Homo sapiens UPK1A, Uroplakin-1a

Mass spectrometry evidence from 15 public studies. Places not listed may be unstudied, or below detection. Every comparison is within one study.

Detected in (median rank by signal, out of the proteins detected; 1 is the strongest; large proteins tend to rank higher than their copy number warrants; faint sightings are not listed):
urine  #670 of 1500 (5 studies, 330 to 1700)
urinary bladder  #2300 of 4600 (1 study)

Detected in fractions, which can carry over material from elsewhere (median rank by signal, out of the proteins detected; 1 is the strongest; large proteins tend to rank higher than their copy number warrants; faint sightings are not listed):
urine, extracellular vesicles  #180 of 1500 (7 studies, 34 to 720)
amniotic fluid, extracellular vesicles  #600 of 2600 (2 studies, 310 to 880)

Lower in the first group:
Crohn's disease vs healthy controls, in urine of human adults: 1.6× (n=50)